Title: 5573830, Mitochondrial ATP synthase F chain in Aedes aegypti [Q1HRJ7]

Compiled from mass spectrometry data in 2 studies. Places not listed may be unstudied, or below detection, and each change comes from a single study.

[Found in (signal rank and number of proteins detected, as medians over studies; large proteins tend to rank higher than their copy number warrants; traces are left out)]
* adult female — #40 of 450 (1 study)
* larva — #98 of 860 (1 study)
* testis (Aedes aegypti with Wolbachia pipientis) — #570 of 2400 (1 study)
* embryo (Aedes aegypti with Wolbachia pipientis) — #430 of 1000 (1 study)